**Gallus gallus BOD1L1 – Uncharacterized protein**

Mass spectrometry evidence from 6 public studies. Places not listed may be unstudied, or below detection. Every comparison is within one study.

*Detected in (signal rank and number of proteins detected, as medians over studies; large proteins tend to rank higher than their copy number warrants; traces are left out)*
DT40 cells	no. 1400 of 6100 (1 study)
bursa of Fabricius (Gallus gallus with Reticuloendotheliosis virus)	no. 2200 of 5600 (1 study)
brain	no. 3300 of 6300 (1 study)
midbrain	no. 3500 of 5800 (1 study)

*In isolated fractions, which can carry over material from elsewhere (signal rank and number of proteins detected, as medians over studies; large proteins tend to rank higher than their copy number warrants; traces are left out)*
DT40 cells, chromatin	no. 1500 of 5700 (1 study)

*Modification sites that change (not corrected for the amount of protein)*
S2266 phosphorylation (R4GKR8): diapause (cold storage at 16 °C for about a week) vs fresh [chicken embryos (blastoderm)]: 1.3-fold lower (n=3)